**Valylleucine**

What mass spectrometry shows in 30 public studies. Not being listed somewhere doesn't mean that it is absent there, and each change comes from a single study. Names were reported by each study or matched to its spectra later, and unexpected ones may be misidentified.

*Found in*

blood plasma (Homo sapiens)	7 studies
feces (Homo sapiens)	3 studies
cecal contents (Mus musculus)	3 studies
skeletal muscle (Bos taurus)	2 studies
urine (Homo sapiens)	2 studies
colon contents (Mus musculus)	2 studies
right ventricle (Rattus norvegicus)	2 studies
edible part (Allium cepa)	1 study
edible part (Capsicum annuum)	1 study
blood serum (Homo sapiens)	1 study
liver (Homo sapiens)	1 study
red blood cells (Homo sapiens)	1 study
cecal contents (Mus musculus with Clostridioides difficile)	1 study
feces (Mus musculus)	1 study
cecum (Mus musculus with Escherichia coli)	1 study
cecum (Mus musculus)	1 study
blood serum (Mus musculus)	1 study
cultured kidney cells (Mus musculus)	1 study
heart (Mus musculus)	1 study
colon mucosa (Mus musculus)	1 study
stomach contents (Mus musculus)	1 study
rumen fluid (Ovis aries)	1 study
fruit (Phoenix dactylifera)	1 study
edible part (Solanum lycopersicum)	1 study
feces (microbial community with Homo sapiens)	1 study

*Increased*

week 4 vs week 1 after diagnosis, in stool of people with primary Clostridioides difficile infection: 2.5x (n=36)

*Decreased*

amoxicillin vs vehicle, in luminal contents of the cecum of C57BL/6 mice: 33x (n=6)
amoxicillin vs vehicle, in luminal contents of the colon of C57BL/6 mice: 11x (n=5)